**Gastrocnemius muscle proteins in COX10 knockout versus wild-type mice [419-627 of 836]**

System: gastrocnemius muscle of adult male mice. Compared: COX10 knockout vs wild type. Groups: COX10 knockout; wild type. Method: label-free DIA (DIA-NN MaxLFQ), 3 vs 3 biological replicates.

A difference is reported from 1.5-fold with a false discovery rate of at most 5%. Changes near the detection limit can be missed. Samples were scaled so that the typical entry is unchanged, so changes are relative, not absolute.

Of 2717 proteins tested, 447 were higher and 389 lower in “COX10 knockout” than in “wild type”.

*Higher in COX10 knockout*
  Tsfm, Elongation factor Ts, mitochondrial [Q9CZR8]; 2.1×
  Surf1, Surfeit locus protein 1 [P09925]; 2.1×
  Nmnat3, Nicotinamide/nicotinic acid mononucleotide adenylyltransferase 3 [Q99JR6]; 2.1×
  Oxct1, Succinyl-CoA:3-ketoacid coenzyme A transferase 1, mitochondrial [Q9D0K2]; 2.1×
  Snrpd2, Small nuclear ribonucleoprotein Sm D2 [P62317]; 2.1×
  Por, NADPH--cytochrome P450 reductase [P37040]; 2.1×
  Nes, Nestin [Q6P5H2]; 2.1×
  Flot1, Flotillin-1 [O08917]; 2.1×
  Dars2, Aspartate--tRNA ligase, mitochondrial [Q8BIP0]; 2.1×
  Apool, MICOS complex subunit Mic27 [Q78IK4]; 2.1×
  Mrps22, Small ribosomal subunit protein mS22 [Q9CXW2]; 2.1×
  Acsf3, Malonate--CoA ligase ACSF3, mitochondrial [Q3URE1]; 2.1×
  Tbrg4, FAST kinase domain-containing protein 4 [Q91YM4]; 2.1×
  Mcu, Calcium uniporter protein, mitochondrial [Q3UMR5]; 2.1×
  Hdhd5, Haloacid dehalogenase-like hydrolase domain-containing 5 [Q91WM2]; 2.1×
  Prdx5, Peroxiredoxin-5, mitochondrial [P99029]; 2.1×
  Flot2, Flotillin-2 [Q60634]; 2.1×
  Oxnad1, Oxidoreductase NAD-binding domain-containing protein 1 [Q8VE38]; 2.1×
  Hint2, Adenosine 5'-monophosphoramidase HINT2 [Q9D0S9]; 2.1×
  Lsm12, Protein LSM12 [Q9D0R8]; 2.1×
  Gfer, FAD-linked sulfhydryl oxidase ALR [P56213]; 2.1×
  Ca1, Carbonic anhydrase 1 [P13634]; 2.1×
  Trap1, Heat shock protein 75 kDa, mitochondrial [Q9CQN1]; 2.1×
  Fmo1, Flavin-containing monooxygenase 1 [P50285]; 2.1×
  Timm44, Mitochondrial import inner membrane translocase subunit TIM44 [O35857]; 2.1×
  Ears2, Nondiscriminating glutamyl-tRNA synthetase EARS2, mitochondrial [Q9CXJ1]; 2.1×
  Cpt2, Carnitine O-palmitoyltransferase 2, mitochondrial [P52825]; 2.1×
  Uqcr10, Cytochrome b-c1 complex subunit 9 [Q8R1I1]; 2×
  Uqcc2, Ubiquinol-cytochrome c reductase complex assembly factor 2 [Q9CQY6]; 2×
  Cygb, Cytoglobin [Q9CX80]; 2×
  Acss2, Acetyl-coenzyme A synthetase, cytoplasmic [Q9QXG4]; 2×
  Lmcd1, LIM and cysteine-rich domains protein 1 [Q8VEE1]; 2×
  Atad3a, ATPase family AAA domain-containing protein 3A [Q925I1]; 2×
  Atp5f1c, ATP synthase F(1) complex subunit gamma, mitochondrial [Q91VR2]; 2×
  Taco1, Translational activator of cytochrome c oxidase 1 [Q8K0Z7]; 2×
  Mrps2, Small ribosomal subunit protein uS2m [Q924T2]; 2×
  Dmac1, Distal membrane-arm assembly complex protein 1 [Q9CQ00]; 2×
  Romo1, Reactive oxygen species modulator 1 [P60603]; 2×
  Got2, Aspartate aminotransferase, mitochondrial [P05202]; 2×
  Nolc1, Nucleolar and coiled-body phosphoprotein 1 [E9Q5C9]; 2×
  Aspa, Aspartoacylase [Q8R3P0]; 2×
  Letm1, Mitochondrial proton/calcium exchanger protein [Q9Z2I0]; 2×
  Supv3l1, ATP-dependent RNA helicase SUPV3L1, mitochondrial [Q80YD1]; 2×
  Cyc1, Cytochrome c1, heme protein, mitochondrial [Q9D0M3]; 2×
  Pars2, Probable proline--tRNA ligase, mitochondrial [Q8CFI5]; 2×
  Atp5mk, ATP synthase F(0) complex subunit k, mitochondrial [Q78IK2]; 2×
  Ak2, Adenylate kinase 2, mitochondrial [Q9WTP6]; 2×
  Maip1, m-AAA protease-interacting protein 1, mitochondrial [Q8BHE8]; 2×
  Akap1, A-kinase anchor protein 1, mitochondrial [O08715]; 2×
  Pmpcb, Mitochondrial-processing peptidase subunit beta [Q9CXT8]; 2×
  Mtfp1, Mitochondrial fission process protein 1 [Q9CRB8]; 2×
  Dstn, Destrin [Q9R0P5]; 1.9×
  Acaa2, 3-ketoacyl-CoA thiolase, mitochondrial [Q8BWT1]; 1.9×
  Atp5pd, ATP synthase peripheral stalk subunit d, mitochondrial [Q9DCX2]; 1.9×
  Lgals9, Galectin-9 [O08573]; 1.9×
  Micu1, Calcium uptake protein 1, mitochondrial [Q8VCX5]; 1.9×
  Ptrh2, Peptidyl-tRNA hydrolase 2, mitochondrial [Q8R2Y8]; 1.9×
  Mtres1, Mitochondrial transcription rescue factor 1 [Q9CQF4]; 1.9×
  Bckdha, 2-oxoisovalerate dehydrogenase subunit alpha, mitochondrial [P50136]; 1.9×
  Hadh, Hydroxyacyl-coenzyme A dehydrogenase, mitochondrial [Q61425]; 1.9×
  Hspb1, Heat shock protein beta-1 [P14602]; 1.9×
  Dnaja3, DnaJ homolog subfamily A member 3, mitochondrial [Q99M87]; 1.9×
  Glrx5, Glutaredoxin-related protein 5, mitochondrial [Q80Y14]; 1.9×
  Fam210a, Protein FAM210A [Q8BGY7]; 1.9×
  Cpa3, Mast cell carboxypeptidase A [P15089]; 1.9×
  Pgd, 6-phosphogluconate dehydrogenase, decarboxylating [Q9DCD0]; 1.9×
  Tmem126a, Transmembrane protein 126A [Q9D8Y1]; 1.9×
  Sco1, Protein SCO1 homolog, mitochondrial [Q5SUC9]; 1.9×
  Dhrs11, Dehydrogenase/reductase SDR family member 11 [Q3U0B3]; 1.9×
  Ckmt2, Creatine kinase S-type, mitochondrial [Q6P8J7]; 1.9×
  Ndufaf5, Arginine-hydroxylase NDUFAF5, mitochondrial [A2APY7]; 1.9×
  Hibch, 3-hydroxyisobutyryl-CoA hydrolase, mitochondrial [Q8QZS1]; 1.9×
  Iars2, Isoleucine--tRNA ligase, mitochondrial [Q8BIJ6]; 1.9×
  Uqcrh, Cytochrome b-c1 complex subunit 6, mitochondrial [P99028]; 1.9×
  Tufm, Elongation factor Tu, mitochondrial [Q8BFR5]; 1.9×
  Uap1l1, UDP-N-acetylhexosamine pyrophosphorylase-like protein 1 [Q3TW96]; 1.9×
  Hmgcl, Hydroxymethylglutaryl-CoA lyase, mitochondrial [P38060]; 1.9×
  Scp2, Sterol carrier protein 2 [P32020]; 1.9×
  Abcb7, Iron-sulfur clusters transporter ABCB7, mitochondrial [Q61102]; 1.9×
  Timm29, Mitochondrial import inner membrane translocase subunit Tim29 [Q8BGX2]; 1.8×
  Ces1c, Carboxylesterase 1C [P23953]; 1.8×
  Phb1, Prohibitin 1 [P67778]; 1.8×
  Uqcrfs1, Cytochrome b-c1 complex subunit Rieske, mitochondrial [Q9CR68]; 1.8×
  Tfam, Transcription factor A, mitochondrial [P40630]; 1.8×
  F13a1, Coagulation factor XIII A chain [Q8BH61]; 1.8×
  Timm50, Mitochondrial import inner membrane translocase subunit TIM50 [Q9D880]; 1.8×
  Mecr, Enoyl-[acyl-carrier-protein] reductase, mitochondrial [Q9DCS3]; 1.8×
  Qki, KH domain-containing RNA-binding protein QKI [Q9QYS9]; 1.8×
  Pm20d2, Xaa-Arg dipeptidase [A3KG59]; 1.8×
  Arl3, ADP-ribosylation factor-like protein 3 [Q9WUL7]; 1.8×
  Cnrip1, CB1 cannabinoid receptor-interacting protein 1 [Q5M8N0]; 1.8×
  Hspd1, 60 kDa heat shock protein, mitochondrial [P63038]; 1.8×
  Pycr2, Pyrroline-5-carboxylate reductase 2 [Q922Q4]; 1.8×
  Aldh2, Aldehyde dehydrogenase, mitochondrial [P47738]; 1.8×
  Nipsnap2, Protein NipSnap homolog 2 [O55126]; 1.8×
  Pdlim1, PDZ and LIM domain protein 1 [O70400]; 1.8×
  Etfa, Electron transfer flavoprotein subunit alpha, mitochondrial [Q99LC5]; 1.8×
  Hadha, Trifunctional enzyme subunit alpha, mitochondrial [Q8BMS1]; 1.8×
  Nop56, Nucleolar protein 56 [Q9D6Z1]; 1.8×
  Isoc2a, Isochorismatase domain-containing protein 2A [P85094]; 1.8×
  Slc25a20, Mitochondrial carnitine/acylcarnitine carrier protein [Q9Z2Z6]; 1.8×
  Hsd17b10, 3-hydroxyacyl-CoA dehydrogenase type-2 [O08756]; 1.8×
  Msn, Moesin [P26041]; 1.8×
  Cat, Catalase [P24270]; 1.8×
  Txnrd2, Thioredoxin reductase 2, mitochondrial [Q9JLT4]; 1.8×

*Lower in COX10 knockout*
  Gstp1, Glutathione S-transferase P 1 [P19157]; 2×
  Dnajc3, DnaJ homolog subfamily C member 3 [Q91YW3]; 2×
  Cyp27a1, Sterol 26-hydroxylase, mitochondrial [Q9DBG1]; 2×
  Eif3j1/Eif3j2, Eukaryotic translation initiation factor 3 subunit J-A [Q3UGC7]; 1.9×
  Jph1, Junctophilin-1 [Q9ET80]; 1.9×
  Dst, Dystonin [Q91ZU6]; 1.9×
  Eef1akmt1, EEF1A lysine methyltransferase 1 [Q9CY45]; 1.9×
  Oxsr1, Serine/threonine-protein kinase OSR1 [Q6P9R2]; 1.9×
  Scrn2, Secernin-2 [Q8VCA8]; 1.9×
  Speg, Striated muscle-specific serine/threonine-protein kinase [Q62407]; 1.9×
  Fxr1, RNA-binding protein FXR1 [Q61584]; 1.9×
  Fdps, Farnesyl pyrophosphate synthase [Q920E5]; 1.9×
  Dynll2, Dynein light chain 2, cytoplasmic [Q9D0M5]; 1.9×
  Ube2f, NEDD8-conjugating enzyme UBE2F [Q9CY34]; 1.9×
  Ube2r2, Ubiquitin-conjugating enzyme E2 R2 [Q6ZWZ2]; 1.9×
  Metap2, Methionine aminopeptidase 2 [O08663]; 1.9×
  Dcun1d2, DCN1-like protein 2 [Q8BZJ7]; 1.9×
  Mlf1, Myeloid leukemia factor 1 [Q9QWV4]; 1.9×
  Lancl1, Glutathione S-transferase LANCL1 [O89112]; 1.9×
  Rdx, Radixin [P26043]; 1.9×
  Hsph1, Heat shock protein 105 kDa [Q61699]; 1.9×
  Pcmt1, Protein-L-isoaspartate(D-aspartate) O-methyltransferase [P23506]; 1.9×
  Abcf2, ATP-binding cassette sub-family F member 2 [Q99LE6]; 1.9×
  Mob2, MOB kinase activator 2 [Q8VI63]; 1.9×
  Capn3, Calpain-3 [Q64691]; 1.9×
  Lta4h, Leukotriene A-4 hydrolase [P24527]; 1.9×
  Eprs1, Bifunctional glutamate/proline--tRNA ligase [Q8CGC7]; 1.9×
  Prkca, Protein kinase C alpha type [P20444]; 1.9×
  Ca3, Carbonic anhydrase 3 [P16015]; 1.9×
  Kif1c/Kif1b, Kinesin-like protein KIF1C [O35071]; 1.9×
  Cryz, Quinone oxidoreductase [P47199]; 1.9×
  Erp44, Endoplasmic reticulum resident protein 44 [Q9D1Q6]; 1.8×
  Dars1, Aspartate--tRNA ligase, cytoplasmic [Q922B2]; 1.8×
  Arih1, E3 ubiquitin-protein ligase ARIH1 [Q9Z1K5]; 1.8×
  Mapkapk2, MAP kinase-activated protein kinase 2 [P49138]; 1.8×
  Usp14, Ubiquitin carboxyl-terminal hydrolase 14 [Q9JMA1]; 1.8×
  Prdx1, Peroxiredoxin-1 [P35700]; 1.8×
  Fn3k, Fructosamine-3-kinase [Q9ER35]; 1.8×
  Ecpas, Proteasome adapter and scaffold protein ECM29 [Q6PDI5]; 1.8×
  Adh5, Alcohol dehydrogenase class-3 [P28474]; 1.8×
  Aimp2, Aminoacyl tRNA synthase complex-interacting multifunctional protein 2 [Q8R010]; 1.8×
  Sec61b, Protein transport protein Sec61 subunit beta [Q9CQS8]; 1.8×
  Rnf114, E3 ubiquitin-protein ligase RNF114 [Q9ET26]; 1.8×
  Dnajb12, DnaJ homolog subfamily B member 12 [Q9QYI4]; 1.8×
  Maob, Amine oxidase [flavin-containing] B [Q8BW75]; 1.8×
  Clip1, CAP-Gly domain-containing linker protein 1 [Q922J3]; 1.8×
  Slc12a2, Solute carrier family 12 member 2 [P55012]; 1.8×
  Hspa2/Hspa8, Heat shock-related 70 kDa protein 2 [P17156]; 1.8×
  Rars1, Arginine--tRNA ligase, cytoplasmic [Q9D0I9]; 1.8×
  Qars1, Glutamine--tRNA ligase [Q8BML9]; 1.8×
  Eef1a2, Elongation factor 1-alpha 2 [P62631]; 1.8×
  Mapk12, Mitogen-activated protein kinase 12 [O08911]; 1.8×
  Cmya5, Cardiomyopathy-associated protein 5 [Q70KF4]; 1.8×
  Rpn1, Dolichyl-diphosphooligosaccharide--protein glycosyltransferase subunit 1 [Q91YQ5]; 1.8×
  Pdlim3, PDZ and LIM domain protein 3 [O70209]; 1.8×
  Usp15, Ubiquitin carboxyl-terminal hydrolase 15 [Q8R5H1]; 1.8×
  Pfkfb1, 6-phosphofructo-2-kinase/fructose-2,6-bisphosphatase 1 [P70266]; 1.8×
  Map2k4, Dual specificity mitogen-activated protein kinase kinase 4 [P47809]; 1.8×
  Ivd, Isovaleryl-CoA dehydrogenase, mitochondrial [Q9JHI5]; 1.8×
  Dtd1, D-aminoacyl-tRNA deacylase 1 [Q9DD18]; 1.8×
  Rnf123, E3 ubiquitin-protein ligase RNF123 [Q5XPI3]; 1.7×
  Hspa8, Heat shock cognate 71 kDa protein [P63017]; 1.7×
  Rabggta, Geranylgeranyl transferase type-2 subunit alpha [Q9JHK4]; 1.7×
  Magt1, Dolichyl-diphosphooligosaccharide--protein glycosyltransferase subunit MAGT1 [Q9CQY5]; 1.7×
  Ddx19a, ATP-dependent RNA helicase DDX19A [Q61655]; 1.7×
  Stip1, Stress-induced-phosphoprotein 1 [Q60864]; 1.7×
  Dcaf6, DDB1- and CUL4-associated factor 6 [Q9DC22]; 1.7×
  Eno1, Alpha-enolase [P17182]; 1.7×
  Gstm1, Glutathione S-transferase Mu 1 [P10649]; 1.7×
  Ppp1r3a, Protein phosphatase 1 regulatory subunit 3A [Q99MR9]; 1.7×
  Txnrd1, Thioredoxin reductase 1, cytoplasmic [Q9JMH6]; 1.7×
  Cul5, Cullin-5 [Q9D5V5]; 1.7×
  E0CYV9, Uncharacterized protein C4orf54 homolog; 1.7×
  Svil, Supervillin [Q8K4L3]; 1.7×
  Anxa6, Annexin A6 [P14824]; 1.7×
  Ank1, Ankyrin-1 [Q02357]; 1.7×
  Farsa, Phenylalanine--tRNA ligase alpha subunit [Q8C0C7]; 1.7×
  RtcA, RNA 3'-terminal phosphate cyclase [Q9D7H3]; 1.7×
  Ddost, Dolichyl-diphosphooligosaccharide--protein glycosyltransferase 48 kDa subunit [O54734]; 1.7×
  Ola1, Obg-like ATPase 1 [Q9CZ30]; 1.7×
  Cse1l, Exportin-2 [Q9ERK4]; 1.7×
  Synpo2l, Synaptopodin 2-like protein [Q8BWB1]; 1.7×
  Blmh, Bleomycin hydrolase [Q8R016]; 1.7×
  Ago2, Protein argonaute-2 [Q8CJG0]; 1.7×
  Rnh1, Ribonuclease inhibitor [Q91VI7]; 1.7×
  Ppp3ca, Protein phosphatase 3 catalytic subunit alpha [P63328]; 1.7×
  Aspscr1, Tether containing UBX domain for GLUT4 [Q8VBT9]; 1.7×
  Osbp, Oxysterol-binding protein 1 [Q3B7Z2]; 1.7×
  Pelo, Protein pelota homolog [Q80X73]; 1.7×
  Ccdc124, Coiled-coil domain-containing protein 124 [Q9D8X2]; 1.7×
  Gstm5, Glutathione S-transferase Mu 5 [P48774]; 1.7×
  Map2k1/Map2k2, Dual specificity mitogen-activated protein kinase kinase 1 [P31938]; 1.7×
  Hhatl, Protein-cysteine N-palmitoyltransferase HHAT-like protein [Q9D1G3]; 1.7×
  Slc16a3, Monocarboxylate transporter 4 [P57787]; 1.7×
  Hacd1, Very-long-chain (3R)-3-hydroxyacyl-CoA dehydratase 1 [Q9QY80]; 1.7×
  Klhl41, Kelch-like protein 41 [A2AUC9]; 1.7×
  Cul3, Cullin-3 [Q9JLV5]; 1.7×
  Fkbp4, Peptidyl-prolyl cis-trans isomerase FKBP4 [P30416]; 1.7×
  Map2k3, Dual specificity mitogen-activated protein kinase kinase 3 [O09110]; 1.7×
  Map3k20, Mitogen-activated protein kinase kinase kinase 20 [Q9ESL4]; 1.7×
  Sar1b, Small COPII coat GTPase SAR1B [Q9CQC9]; 1.7×
  Obscn, Obscurin [A2AAJ9]; 1.7×
  Aip, AH receptor-interacting protein [O08915]; 1.7×
  Akr1e2, 1,5-anhydro-D-fructose reductase [Q9DCT1]; 1.7×